# Capzb – F-actin-capping protein subunit beta, Mus musculus [P47757] (entries 1 to 288 of 576)

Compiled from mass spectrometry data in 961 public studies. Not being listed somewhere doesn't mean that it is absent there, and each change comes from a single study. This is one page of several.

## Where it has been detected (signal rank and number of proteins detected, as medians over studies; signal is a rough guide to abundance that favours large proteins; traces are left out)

spinal cord macrophages	no. 85 of 8400 (1 study)
γδT17 cells	no. 73 of 6100 (1 study)
splenic red pulp macrophages	no. 75 of 6400 (1 study)
peritoneal exudate cells	no. 73 of 4700 (1 study)
peritoneal mast cells	no. 81 of 4700 (1 study)
peritoneal macrophages	no. 100 of 6800 (1 study)
kidney glomerulus	no. 120 of 8800 (1 study)
lung neutrophils	no. 87 of 4000 (2 studies, 83 to 91)
spleen T cells	no. 82 of 3300 (1 study)
cultured microglia	no. 120 of 7000 (1 study)
glomeruli	no. 150 of 9700 (1 study)
natural killer cells	no. 120 of 4600 (2 studies, 110 to 120)
spleen B cells	no. 130 of 5900 (2 studies, 120 to 140)
MutuDC cells	no. 140 of 6400 (1 study)
IMG microglial cells	no. 160 of 7700 (2 studies, 120 to 190)
CD4+ T cells	no. 140 of 6100 (9 studies, middle half 130 to 270)
leukemia stem cells	no. 140 of 6100 (2 studies, 130 to 150)
activated CD4+ T cells	no. 130 of 4600 (2 studies, 120 to 140)
paw skin	no. 170 of 6900 (2 studies, 160 to 190)
macrophages	no. 150 of 5500 (2 studies, 100 to 210)
bone marrow neutrophils	no. 130 of 3700 (4 studies, 85 to 280)
microglia	no. 160 of 5600 (10 studies, middle half 92 to 230)
liver sinusoidal endothelial cells	no. 180 of 6500 (1 study)
preosteoclasts	no. 170 of 5600 (1 study)
cytotoxic T cells	no. 190 of 6600 (5 studies, 170 to 210)
spleen	no. 180 of 6100 (13 studies, middle half 140 to 230)
blood myeloid cells	no. 180 of 6000 (1 study)
marginal zone B cells	no. 170 of 4900 (1 study)
splenic marginal zone B cells	no. 170 of 4900 (1 study)
B cells	no. 190 of 6000 (3 studies, 150 to 610)
bone marrow-derived dendritic cells	no. 130 of 2900 (2 studies, 95 to 170)
T cells	no. 180 of 5100 (4 studies, 83 to 220)
hippocampal graft (Homo sapiens with Mus musculus)	no. 220 of 7600 (1 study)
naive CD8+ T cells	no. 190 of 4700 (2 studies, 180 to 200)
bone marrow inflammatory monocytes	no. 220 of 6700 (1 study)
podocytes	no. 200 of 5500 (2 studies, 130 to 270)
Th2 cells	no. 240 of 7200 (2 studies, 110 to 360)
activated B cells	no. 250 of 7800 (2 studies, 180 to 320)
bone marrow pro/pre-B cells	no. 180 of 4200 (1 study)
mesangial cells	no. 170 of 3500 (1 study)
pericytes	no. 200 of 5000 (1 study)
AML cells	no. 220 of 5600 (1 study)
bone marrow-derived dendritic cells (Mus musculus with Murine coronavirus)	no. 150 of 2600 (1 study)
Hoxb8-derived macrophages	no. 220 of 5100 (2 studies, 130 to 300)
thymus	no. 270 of 7800 (3 studies, 220 to 300)
naive CD4+ T cells	no. 180 of 3500 (4 studies, 98 to 290)
liver-recruited macrophages	no. 210 of 4600 (1 study)
CD8+ T cells	no. 250 of 6500 (15 studies, middle half 170 to 290)
preMegE bone marrow progenitors	no. 200 of 4200 (1 study)
skeletal muscle fibers	no. 120 of 1500 (3 studies, 100 to 190)
dorsal root ganglion	no. 280 of 7900 (3 studies, 190 to 1700)
monocytic MDSCs	no. 140 of 1900 (1 study)
midbrain	no. 230 of 5100 (1 study)
bone marrow-derived macrophages	no. 200 of 3600 (13 studies, middle half 140 to 240)
tenocytes	no. 260 of 6200 (1 study)
J774A.1 cells	no. 260 of 5900 (1 study)
cortical GFP-negative cells	no. 210 of 3900 (2 studies, 170 to 260)
gastrocnemius muscle	no. 160 of 2300 (8 studies, middle half 120 to 220)
T-cell blasts	no. 220 of 4100 (1 study)
Hoxb8-derived neutrophils	no. 220 of 3900 (1 study)
induced regulatory T cells	no. 210 of 3800 (1 study)
alveolar macrophages	no. 220 of 4000 (1 study)
blood progenitor cells	no. 320 of 8300 (1 study)
embryonic cerebral cortex	no. 280 of 6200 (2 studies, 140 to 420)
cardiac outflow tract	no. 280 of 6200 (1 study)
blood basophils	no. 220 of 3700 (1 study)
glomerular endothelial cells	no. 230 of 4000 (1 study)
activated T cells	no. 180 of 2300 (1 study)
bone marrow monocytes	no. 240 of 4100 (1 study)
nucleus pulposus	no. 240 of 4300 (1 study)
cortical astrocytes	no. 240 of 3900 (2 studies, 230 to 250)
late 2-cell embryo	no. 280 of 5200 (2 studies, 280 to 290)
frontal cortex	no. 260 of 4200 (3 studies, 140 to 430)
MH22a cells	no. 310 of 6300 (1 study)
C2C12 cells	no. 310 of 6100 (2 studies, 230 to 390)
activated splenocytes	no. 290 of 5000 (1 study)
lung fibroblasts	no. 340 of 7100 (1 study)
late 1-cell embryo	no. 300 of 5200 (2 studies, 290 to 300)
preCFU-E bone marrow progenitors	no. 270 of 4400 (1 study)
plantaris muscle	no. 73 of 300 (1 study)
RAW264.7 cells (Mus musculus with Streptococcus suis)	no. 230 of 2800 (1 study)
muscle	no. 250 of 3500 (3 studies, 200 to 350)
quadriceps muscle	no. 240 of 3100 (3 studies, 140 to 710)
cancer-associated fibroblasts	no. 320 of 5500 (1 study)
MII oocytes	no. 320 of 5200 (3 studies, 310 to 710)
muscle stem cells	no. 340 of 5900 (2 studies, 160 to 520)
fetal liver HSPCs	no. 270 of 3800 (1 study)
bone marrow-derived macrophages (Mus musculus with Mycobacterium avium)	no. 210 of 2100 (1 study)
skeletal muscle	no. 260 of 3200 (16 studies, middle half 170 to 520)
left ventricle	no. 310 of 4700 (6 studies, 290 to 980)
skin fibroblasts	no. 340 of 5400 (1 study)
fibroblasts	no. 370 of 6400 (2 studies, 350 to 390)
jejunum	no. 310 of 4500 (4 studies, 210 to 730)
colon epithelium (Mus musculus with Citrobacter rodentium)	no. 370 of 6300 (1 study)
neuroblastoma tumor	no. 420 of 8200 (2 studies, 410 to 440)
iKras PDAC cells	no. 340 of 5100 (1 study)
striatum	no. 330 of 4700 (11 studies, middle half 250 to 380)
splenic CD4+ T cells	no. 200 of 1700 (1 study)
intestinal epithelial cells	no. 410 of 7300 (1 study)
olfactory bulb	no. 350 of 5200 (2 studies, 160 to 540)
immortalized macrophages	no. 280 of 3400 (2 studies, 270 to 300)
intestinal smooth muscle	no. 150 of 960 (1 study)
lung	no. 350 of 5000 (21 studies, middle half 240 to 550)
glomerulus	no. 320 of 4200 (5 studies, 230 to 640)
hippocampus	no. 310 of 4100 (48 studies, middle half 250 to 360)
BV-2 cells	no. 380 of 6000 (5 studies, 200 to 780)
bEnd.3 cells	no. 360 of 5300 (2 studies, 330 to 390)
Hoxb8 progenitor cells	no. 340 of 4800 (1 study)
neocortex	no. 360 of 5100 (1 study)
N9 microglia	no. 400 of 6300 (1 study)
large intestine	no. 430 of 7300 (1 study)
MEF cells	no. 360 of 5100 (1 study)
synovial fluid	no. 220 of 2000 (1 study)
Ba/F3 cells	no. 360 of 4900 (3 studies, 330 to 370)
stomach	no. 450 of 7700 (3 studies, 430 to 490)
triceps brachii muscle	no. 230 of 2000 (1 study)
calvarial osteoblasts	no. 360 of 4800 (1 study)
hepatocellular carcinoma tumor	no. 170 of 1100 (1 study)
visceral adipose tissue	no. 420 of 6300 (2 studies, 360 to 470)
cortex	no. 300 of 3400 (4 studies, 230 to 510)
subcutaneous adipose tissue	no. 410 of 6200 (2 studies, 260 to 570)
lymph node T cells	no. 440 of 7000 (1 study)
NSC-34 cells	no. 420 of 6300 (1 study)
hippocampal neurons	no. 450 of 7300 (2 studies, 430 to 470)
immortalized bone marrow-derived macrophages	no. 360 of 4400 (5 studies, 230 to 1000)
osteoclasts	no. 310 of 3400 (1 study)
muscle-tendon junction	no. 310 of 3400 (1 study)
intestine	no. 420 of 6000 (4 studies, 300 to 840)
head	no. 420 of 5800 (1 study)
primary neurons	no. 390 of 5000 (2 studies, 240 to 550)
thalamus	no. 400 of 5200 (2 studies, 370 to 420)
right ventricle	no. 380 of 4800 (4 studies, 290 to 900)
diaphragm	no. 440 of 6100 (1 study)
3T3-L1 adipocytes	no. 310 of 3000 (1 study)
lung adenocarcinoma cells	no. 420 of 5500 (1 study)
RAW264.7 cells	no. 350 of 3800 (6 studies, 150 to 410)
cortico-hippocampal neurons	no. 350 of 3800 (1 study)
cerebral cortex	no. 380 of 4400 (16 studies, middle half 280 to 440)
colon epithelial cells	no. 390 of 4700 (5 studies, 280 to 980)
BMA3.1A7 cells	no. 420 of 5500 (1 study)
bone marrow	no. 290 of 2600 (5 studies, 240 to 350)
superior mesenteric artery	no. 280 of 2400 (1 study)
cortical neurons	no. 400 of 4900 (9 studies, middle half 330 to 450)
embryonic fibroblasts	no. 400 of 4800 (26 studies, middle half 280 to 580)
CLU177 cells	no. 370 of 4100 (1 study)
colonic mucus	no. 230 of 1500 (1 study)
cecal submucosal edema	no. 260 of 2100 (1 study)
thoracic aorta	no. 390 of 4400 (2 studies, 240 to 540)
kidney abscess (Mus musculus with Staphylococcus aureus)	no. 270 of 2100 (1 study)
pre-B cells	no. 320 of 3000 (2 studies, 200 to 450)
tibialis anterior muscle	no. 260 of 1900 (4 studies, 190 to 310)
Neuro-2a cells	no. 430 of 5200 (4 studies, 300 to 470)
subcutaneous white adipose tissue	no. 470 of 6100 (3 studies, 390 to 530)
NCU10K cells	no. 360 of 3600 (1 study)
hepatoma cells	no. 560 of 8600 (1 study)
dentate gyrus	no. 370 of 3800 (2 studies, 270 to 480)
brain	no. 420 of 4700 (44 studies, middle half 320 to 490)
hematopoietic stem cells	no. 240 of 1500 (3 studies, 190 to 270)
corpus callosum	no. 440 of 5100 (2 studies, 380 to 500)
CGR8 cells	no. 480 of 6000 (1 study)
extensor digitorum longus muscle	no. 360 of 3400 (2 studies, 180 to 540)
spinal cord stem cell cultures	no. 430 of 4900 (1 study)
colon	no. 360 of 3300 (12 studies, middle half 340 to 440)
C2C12 myotubes	no. 380 of 3700 (4 studies, 300 to 490)
kidney medullary cells	no. 400 of 4200 (1 study)
cecum	no. 410 of 4200 (1 study)
calvaria	no. 430 of 4600 (1 study)
forearm bone	no. 500 of 6400 (1 study)
pancreatic epithelial cells	no. 460 of 5400 (1 study)
mast cells	no. 520 of 6600 (1 study)
gastric epithelial cells	no. 420 of 4400 (1 study)
inhibitory forebrain neurons	no. 390 of 3800 (1 study)
small cell lung cancer cells	no. 480 of 5700 (1 study)
liver endothelial cells	no. 410 of 4100 (1 study)
suprachiasmatic nucleus	no. 250 of 1500 (1 study)
back skin	no. 380 of 3600 (1 study)
neural progenitor cells	no. 320 of 2400 (3 studies, 210 to 580)
cortical thymic epithelial cells	no. 360 of 2900 (1 study)
epididymal white adipose tissue	no. 460 of 4800 (5 studies, 420 to 660)
kidney tubules	no. 520 of 6100 (2 studies, 510 to 520)
pancreatic cancer organoids	no. 480 of 5100 (1 study)
hematopoietic progenitor cells	no. 540 of 6600 (1 study)
pancreatic cancer cells	no. 560 of 7100 (1 study)
gonadal adipose tissue	no. 540 of 6400 (1 study)
dentate gyrus granule cell layer	no. 420 of 3700 (1 study)
spinal cord neural stem cells	no. 500 of 5400 (1 study)
soleus muscle	no. 360 of 2700 (9 studies, middle half 300 to 640)
lens fiber cells	no. 330 of 2300 (1 study)
skin	no. 360 of 2600 (4 studies, 280 to 470)
circle of Willis	no. 440 of 4000 (1 study)
medial prefrontal cortex	no. 340 of 2400 (1 study)
prefrontal cortex	no. 520 of 5600 (4 studies, 260 to 3600)
AML12 cells	no. 450 of 4100 (3 studies, 420 to 490)
small intestine epithelium	no. 460 of 4200 (2 studies, 320 to 600)
forepaw	no. 420 of 3500 (1 study)
hippocampal CA pyramidal cell layer	no. 440 of 3800 (1 study)
right atrium	no. 530 of 5500 (2 studies, 290 to 760)
mIMCD-3 cells	no. 510 of 5100 (2 studies, 470 to 540)
reprogrammed hepatocytes	no. 450 of 3800 (1 study)
cerebellum	no. 430 of 3600 (11 studies, middle half 320 to 480)
aorta	no. 380 of 2800 (6 studies, 240 to 750)
colon (Mus musculus with Citrobacter rodentium)	no. 500 of 4700 (1 study)
LSK hematopoietic stem and progenitor cells	no. 280 of 1500 (1 study)
hypothalamus	no. 450 of 3900 (9 studies, middle half 440 to 580)
posterior presomitic mesoderm	no. 620 of 7400 (1 study)
B16 cells	no. 550 of 5600 (1 study)
Hepa 1-6 cells	no. 570 of 6100 (2 studies, 500 to 640)
anterior presomitic mesoderm	no. 640 of 7500 (1 study)
pelvis	no. 580 of 6100 (1 study)
E0771 cells	no. 580 of 6000 (1 study)
cortical cultures (Mus musculus with Human alphaherpesvirus 1)	no. 480 of 4100 (1 study)
brainstem	no. 530 of 5000 (2 studies, 510 to 550)
cortical neurons (Mus musculus with West Nile virus)	no. 520 of 4800 (1 study)
Hoxb8-FL cells	no. 390 of 2600 (1 study)
Paneth cells	no. 510 of 4600 (1 study)
mixed forebrain culture	no. 440 of 3300 (1 study)
tail tendon	no. 370 of 2300 (1 study)
sciatic nerve	no. 570 of 5500 (6 studies, 200 to 980)
forebrain excitatory neurons	no. 520 of 4700 (1 study)
blastocyst	no. 500 of 4200 (5 studies, 240 to 740)
sublingual gland	no. 480 of 3900 (1 study)
bone marrow stromal cells	no. 220 of 800 (1 study)
NIH-3T3 cells	no. 510 of 4300 (9 studies, middle half 420 to 640)
cortical cultures	no. 400 of 2700 (2 studies, 330 to 470)
tear fluid	no. 280 of 1300 (2 studies, 170 to 400)
LM3 cells	no. 590 of 5800 (1 study)
neural retina	no. 620 of 6200 (2 studies, 570 to 660)
brain endothelial cells	no. 430 of 3100 (7 studies, 160 to 680)
Paneth cells (Mus musculus with Salmonella enterica)	no. 530 of 4600 (1 study)
MPC3 cells	no. 400 of 2500 (1 study)
embryo	no. 580 of 5400 (2 studies, 550 to 620)
somites	no. 690 of 7500 (1 study)
ovary	no. 660 of 6900 (2 studies, 510 to 820)
intestinal dendritic cells	no. 190 of 580 (1 study)
GT1-7 cells	no. 490 of 3700 (1 study)
femur	no. 490 of 3700 (2 studies, 370 to 610)
testis	no. 600 of 5500 (8 studies, middle half 500 to 830)
embryonic stem cells	no. 570 of 4900 (26 studies, middle half 460 to 680)
ventral tegmental area	no. 460 of 3200 (1 study)
motor cortex	no. 370 of 2100 (1 study)
myeloid-derived suppressor cells	no. 150 of 340 (1 study)
left atrium	no. 600 of 5300 (2 studies, 300 to 900)
saliva	no. 440 of 2700 (1 study)
pancreatic islets	no. 630 of 5700 (6 studies, 500 to 1200)
alveolar type 2 cells	no. 510 of 3700 (1 study)
renal proximal tubule cells	no. 380 of 2000 (1 study)
nucleus accumbens	no. 350 of 1700 (4 studies, 300 to 460)
cochlea	no. 300 of 1300 (1 study)
Y1 cells	no. 500 of 3400 (1 study)
lung tumor	no. 600 of 5000 (2 studies, 440 to 760)
intestinal organoids	no. 580 of 4600 (3 studies, 450 to 670)
heart	no. 510 of 3400 (35 studies, middle half 360 to 630)
cerebral microvessels	no. 420 of 2300 (1 study)
dorsal root ganglion macrophages	no. 380 of 1900 (1 study)
intestinal crypt (Paneth cell-enriched)	no. 280 of 1000 (1 study)
somatosensory cortex	no. 140 of 250 (1 study)
neural stem cells	no. 530 of 3600 (4 studies, 310 to 750)
forebrain	no. 610 of 4700 (2 studies, 340 to 890)
Pfa1 cells	no. 570 of 4100 (1 study)
embryo head	no. 770 of 7400 (1 study)
pluripotent stem cells	no. 760 of 7000 (1 study)
germinal vesicle oocytes	no. 550 of 3800 (2 studies, 410 to 700)
bone marrow myeloid cells	no. 160 of 300 (1 study)
lymph node fibroblastic reticular cells	no. 480 of 2800 (1 study)
ML-1 cells	no. 770 of 7000 (1 study)
pancreas	no. 640 of 4800 (4 studies, 260 to 1200)
lens	no. 520 of 3100 (2 studies, 480 to 550)
retinal progenitor cells	no. 640 of 4700 (1 study)
Th17 cells	no. 630 of 4600 (2 studies, 360 to 900)
retina	no. 570 of 3800 (14 studies, middle half 480 to 630)
kidney (Mus musculus with Mouse kidney parvovirus)	no. 430 of 2100 (1 study)
distal colon	no. 730 of 6000 (1 study)
reticulocytes	no. 430 of 2000 (1 study)
primary myoblasts	no. 680 of 5000 (2 studies, 530 to 830)
submandibular gland	no. 600 of 3900 (1 study)
C2C12 myoblasts	no. 400 of 1700 (1 study)
adipose tissue	no. 780 of 6500 (1 study)
Pfa1 embryonic fibroblasts	no. 430 of 1900 (1 study)
mammary tumor cells	no. 510 of 2800 (2 studies, 220 to 810)
heart endothelial cells	no. 280 of 820 (1 study)
Purkinje cells	no. 510 of 2600 (1 study)
skeletal muscle endothelial cells	no. 280 of 810 (1 study)
spinal cord	no. 570 of 3300 (6 studies, 380 to 800)
granulosa cells	no. 570 of 3200 (1 study)
proximal colon	no. 780 of 5900 (1 study)
spermatogonia	no. 780 of 5900 (2 studies, 760 to 800)
TtT/GF cells	no. 450 of 2000 (1 study)
hippocampal slice culture	no. 430 of 1800 (1 study)